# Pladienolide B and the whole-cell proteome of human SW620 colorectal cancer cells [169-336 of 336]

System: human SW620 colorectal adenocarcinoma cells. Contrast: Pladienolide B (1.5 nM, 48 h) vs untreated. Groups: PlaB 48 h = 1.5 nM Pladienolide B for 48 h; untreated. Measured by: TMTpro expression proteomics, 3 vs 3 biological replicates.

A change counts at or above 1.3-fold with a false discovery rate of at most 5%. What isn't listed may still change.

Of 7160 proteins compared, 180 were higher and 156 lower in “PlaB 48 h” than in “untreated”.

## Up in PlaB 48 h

| gene | description | fold |
| --- | --- | --- |
| SLC4A1AP | Kanadaptin | 1.4x |
| SON | Protein SON | 1.4x |
| PLVAP | Plasmalemma vesicle-associated protein | 1.4x |
| C5orf22 | UPF0489 protein C5orf22 | 1.4x |
| KCTD5 | BTB/POZ domain-containing protein KCTD5 | 1.4x |
| VIRMA | Protein virilizer homolog | 1.4x |
| RAD50 | DNA repair protein RAD50 | 1.4x |
| OGN | Mimecan | 1.4x |
| SNRNP200 | U5 small nuclear ribonucleoprotein 200 kDa helicase | 1.4x |
| MFN2 | Mitofusin-2 | 1.4x |
| MUC13 | Mucin-13 | 1.4x |
| RNMT | mRNA cap guanine-N(7) methyltransferase | 1.4x |
| TUT1 | Speckle targeted PIP5K1A-regulated poly(A) polymerase | 1.4x |
| YTHDC1 | YTH domain-containing protein 1 | 1.4x |
| SLU7 | Pre-mRNA-splicing factor SLU7 | 1.4x |
| GOLM1 | Golgi membrane protein 1 | 1.4x |
| KDM3A | Lysine-specific demethylase 3A | 1.4x |
| RRBP1 | Ribosome-binding protein 1 | 1.4x |
| CCAR2 | Cell cycle and apoptosis regulator protein 2 | 1.4x |
| TMEM192 | Transmembrane protein 192 | 1.4x |
| NKRF | NF-kappa-B-repressing factor | 1.4x |
| TMX2 | Thioredoxin-related transmembrane protein 2 | 1.4x |
| GOLGB1 | Golgin subfamily B member 1 | 1.4x |
| FN1 | Fibronectin | 1.4x |
| MFN1 | Mitofusin-1 | 1.4x |
| NAT1 | Arylamine N-acetyltransferase 1 | 1.4x |
| SLC20A2 | Sodium-dependent phosphate transporter 2 | 1.4x |
| BBX | HMG box transcription factor BBX | 1.4x |
| USP47 | Ubiquitin carboxyl-terminal hydrolase 47 | 1.4x |
| SSR1 | Translocon-associated protein subunit alpha | 1.3x |
| CSTF3 | Cleavage stimulation factor subunit 3 | 1.3x |
| YLPM1 | YLP motif-containing protein 1 | 1.3x |
| PCF11 | Pre-mRNA cleavage complex 2 protein Pcf11 | 1.3x |
| DDX17 | Probable ATP-dependent RNA helicase DDX17 | 1.3x |
| CLTC | Clathrin heavy chain 1 | 1.3x |
| GNAZ | Guanine nucleotide-binding protein G(z) subunit alpha | 1.3x |
| SARS1 | Serine--tRNA ligase, cytoplasmic | 1.3x |
| FN3K | Fructosamine-3-kinase | 1.3x |
| HTATSF1 | 17S U2 SnRNP complex component HTATSF1 | 1.3x |
| HSPA4 | Heat shock 70 kDa protein 4 | 1.3x |
| AKAP8L | A-kinase anchor protein 8-like | 1.3x |
| LRP1 | Prolow-density lipoprotein receptor-related protein 1 | 1.3x |
| PACS1 | Phosphofurin acidic cluster sorting protein 1 | 1.3x |
| RBM26 | RNA-binding protein 26 | 1.3x |
| FECH | Ferrochelatase, mitochondrial | 1.3x |
| UBOX5 | RING finger protein 37 | 1.3x |
| SUPT16H | FACT complex subunit SPT16 | 1.3x |
| RPRD2 | Regulation of nuclear pre-mRNA domain-containing protein 2 | 1.3x |
| HMG20A | High mobility group protein 20A | 1.3x |
| SF3B2 | Splicing factor 3B subunit 2 | 1.3x |
| ADAR | Double-stranded RNA-specific adenosine deaminase | 1.3x |
| SMPDL3B | Acid sphingomyelinase-like phosphodiesterase 3b | 1.3x |
| DIS3 | Exosome complex exonuclease RRP44 | 1.3x |
| NUMA1 | Nuclear mitotic apparatus protein 1 | 1.3x |
| EHD3 | EH domain-containing protein 3 | 1.3x |
| RTTN | Rotatin | 1.3x |
| NFAT5 | Nuclear factor of activated T-cells 5 | 1.3x |
| PARP9 | Protein mono-ADP-ribosyltransferase PARP9 | 1.3x |
| BCLAF1 | Bcl-2-associated transcription factor 1 | 1.3x |
| TVP23B | Golgi apparatus membrane protein TVP23 homolog B | 1.3x |
| RBM22 | Pre-mRNA-splicing factor RBM22 | 1.3x |
| RNPC3 | RNA-binding region-containing protein 3 | 1.3x |
| ATP6V0A1 | V-type proton ATPase 116 kDa subunit a 1 | 1.3x |
| SEC24C | Protein transport protein Sec24C | 1.3x |
| TXNIP | Thioredoxin-interacting protein | 1.3x |
| SF3B1 | Splicing factor 3B subunit 1 | 1.3x |
| USP11 | Ubiquitin carboxyl-terminal hydrolase 11 | 1.3x |
| CRNKL1 | Crooked neck-like protein 1 | 1.3x |
| PTK7 | Inactive tyrosine-protein kinase 7 | 1.3x |
| SART3 | Spliceosome associated factor 3, U4/U6 recycling protein | 1.3x |
| DNAJB2 | DnaJ homolog subfamily B member 2 | 1.3x |
| PML | Protein PML | 1.3x |
| XRCC5 | X-ray repair cross-complementing protein 5 | 1.3x |
| FOXK1 | Forkhead box protein K1 | 1.3x |
| CMTR1 | Cap-specific mRNA (nucleoside-2'-O-)-methyltransferase 1 | 1.3x |
| ITSN2 | Intersectin-2 | 1.3x |
| CTH | Cystathionine gamma-lyase | 1.3x |
| SF3B3 | Splicing factor 3B subunit 3 | 1.3x |
| TNRC6B | Trinucleotide repeat-containing gene 6B protein | 1.3x |
| SF3A2 | Splicing factor 3A subunit 2 | 1.3x |
| ZNF384 | Zinc finger protein 384 | 1.3x |
| SF3A3 | Splicing factor 3A subunit 3 | 1.3x |
| ARHGEF11 | Rho guanine nucleotide exchange factor 11 | 1.3x |
| DDX18 | ATP-dependent RNA helicase DDX18 | 1.3x |
| IPO8 | Importin-8 | 1.3x |
| COMT | Catechol O-methyltransferase | 1.3x |
| KIAA1217 | Sickle tail protein homolog | 1.3x |
| HNRNPA3 | Heterogeneous nuclear ribonucleoprotein A3 | 1.3x |
| PNPLA4 | Patatin-like phospholipase domain-containing protein 4 | 1.3x |
| SRPRB | Signal recognition particle receptor subunit beta | 1.3x |
| MTPN | Myotrophin | 1.3x |
| NIPBL | Nipped-B-like protein | 1.3x |
| CWC22 | Pre-mRNA-splicing factor CWC22 homolog | 1.3x |
| NISCH | Nischarin | 1.3x |
| SBDS | Ribosome maturation protein SBDS | 1.3x |
| MGRN1 | E3 ubiquitin-protein ligase MGRN1 | 1.3x |

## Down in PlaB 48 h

| gene | protein | fold |
| --- | --- | --- |
| EEF1AKMT4 | EEF1A lysine methyltransferase 4 | 1.4x |
| ZWINT | Outer kinetochore KNL1 complex subunit ZWINT | 1.4x |
| DYNLT1 | Dynein light chain Tctex-type 1 | 1.4x |
| FPGS | Folylpolyglutamate synthase, mitochondrial | 1.4x |
| CDC40 | Pre-mRNA-processing factor 17 | 1.4x |
| MAP2K2 | Dual specificity mitogen-activated protein kinase kinase 2 | 1.4x |
| HMG20B | SWI/SNF-related matrix-associated actin-dependent regulator of chromatin subfamily E member 1-related | 1.4x |
| PIN4 | Peptidyl-prolyl cis-trans isomerase NIMA-interacting 4 | 1.4x |
| UNG | Uracil-DNA glycosylase | 1.4x |
| AKR7A3 | Aldo-keto reductase family 7 member A3 | 1.4x |
| RFC2 | Replication factor C subunit 2 | 1.4x |
| PBK | Lymphokine-activated killer T-cell-originated protein kinase | 1.4x |
| DNPH1 | 5-hydroxymethyl-dUMP N-hydrolase | 1.4x |
| CHMP3 | Charged multivesicular body protein 3 | 1.4x |
| RBM41 | RNA-binding protein 41 | 1.4x |
| HOXB4 | Homeobox protein Hox-B4 | 1.4x |
| STUB1 | E3 ubiquitin-protein ligase CHIP | 1.4x |
| SLC30A7 | Zinc transporter 7 | 1.4x |
| PTTG1 | Securin | 1.4x |
| PSMC3IP | Homologous-pairing protein 2 homolog | 1.4x |
| PRPS2 | Ribose-phosphate pyrophosphokinase 2 | 1.3x |
| SLC16A3 | Monocarboxylate transporter 4 | 1.3x |
| PRIM1 | DNA primase small subunit | 1.3x |
| CDK6 | Cyclin-dependent kinase 6 | 1.3x |
| CHCHD2 | Coiled-coil-helix-coiled-coil-helix domain-containing protein 2 | 1.3x |
| RNF181 | E3 ubiquitin-protein ligase RNF181 | 1.3x |
| ITPK1 | Inositol-tetrakisphosphate 1-kinase | 1.3x |
| UPP1 | Uridine phosphorylase 1 | 1.3x |
| GLA | Alpha-galactosidase A | 1.3x |
| TIA1 | Cytotoxic granule associated RNA binding protein TIA1 | 1.3x |
| DHFR | Dihydrofolate reductase | 1.3x |
| CIRBP | Cold-inducible RNA-binding protein | 1.3x |
| CARD9 | Caspase recruitment domain-containing protein 9 | 1.3x |
| ERI1 | 3'-5' exoribonuclease 1 | 1.3x |
| PRKRA | Interferon-inducible double-stranded RNA-dependent protein kinase activator A | 1.3x |
| RNF114 | E3 ubiquitin-protein ligase RNF114 | 1.3x |
| CFAP36 | Cilia- and flagella-associated protein 36 | 1.3x |
| FHL3 | Four and a half LIM domains protein 3 | 1.3x |
| DMAC2 | Distal membrane-arm assembly complex protein 2 | 1.3x |
| FOSL1 | Fos-related antigen 1 | 1.3x |
| PRTFDC1 | Phosphoribosyltransferase domain-containing protein 1 | 1.3x |
| DDX11 | ATP-dependent DNA helicase DDX11 | 1.3x |
| STK26 | Serine/threonine-protein kinase 26 | 1.3x |
| KIF15 | Kinesin-like protein KIF15 | 1.3x |
| COMMD9 | COMM domain-containing protein 9 | 1.3x |
| UBE2T | Ubiquitin-conjugating enzyme E2 T | 1.3x |
| RFC3 | Replication factor C subunit 3 | 1.3x |
| POLE3 | DNA polymerase epsilon subunit 3 | 1.3x |
| OGFOD3 | 2-oxoglutarate and iron-dependent oxygenase domain-containing protein 3 | 1.3x |
| PINX1 | PIN2/TERF1-interacting telomerase inhibitor 1 | 1.3x |
| CAMKMT | Calmodulin-lysine N-methyltransferase | 1.3x |
| BLOC1S5 | Biogenesis of lysosome-related organelles complex 1 subunit 5 | 1.3x |
| EPS8L3 | Epidermal growth factor receptor kinase substrate 8-like protein 3 | 1.3x |
| RAB43 | Ras-related protein Rab-43 | 1.3x |
| RPL28 | Large ribosomal subunit protein eL28 | 1.3x |
| RPS21 | Small ribosomal subunit protein eS21 | 1.3x |
| TPCN2 | Two pore channel protein 2 | 1.3x |
| EDRF1 | Erythroid differentiation-related factor 1 | 1.3x |
| POLA2 | DNA polymerase alpha subunit B | 1.3x |
| ANAPC16 | Anaphase-promoting complex subunit 16 | 1.3x |
| ARMC8 | Armadillo repeat-containing protein 8 | 1.3x |
| PIMREG | Protein PIMREG | 1.3x |
| ECT2 | Protein ECT2 | 1.3x |
| TXNDC9 | Thioredoxin domain-containing protein 9 | 1.3x |
| RPL37 | Large ribosomal subunit protein eL37 | 1.3x |
| IMPA1 | Inositol monophosphatase 1 | 1.3x |
| RPS28 | Small ribosomal subunit protein eS28 | 1.3x |
| SMG6 | Telomerase-binding protein EST1A | 1.3x |
| B3GNTL1 | Queuosine-tRNA galactosyltransferase | 1.3x |
| KIAA1755 | Uncharacterized protein KIAA1755 | 1.3x |
| PGP | Glycerol-3-phosphate phosphatase | 1.3x |
| CDCA5 | Sororin | 1.3x |